IFT140 (Intraflagellar Transport Protein 140___(1 of 1) PTHR15722//PTHR15722:SF7 - IFT140/172-RELATED // INTRAFLAGELLAR TRANSPORT PROTEIN 140 HOMOLOG) in Chlamydomonas reinhardtii [CHLRE_08g362650v5]

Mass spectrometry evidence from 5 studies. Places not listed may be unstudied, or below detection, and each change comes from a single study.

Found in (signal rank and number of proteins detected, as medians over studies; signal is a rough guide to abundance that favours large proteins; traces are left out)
* cultured cells; no. 1700 of 3000 (3 studies, 1400 to 1800)

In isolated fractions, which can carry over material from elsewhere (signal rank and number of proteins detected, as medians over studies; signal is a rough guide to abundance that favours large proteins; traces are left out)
* flagella, membrane and matrix; no. 17 of 560 (1 study)
* cilia; no. 220 of 940 (1 study)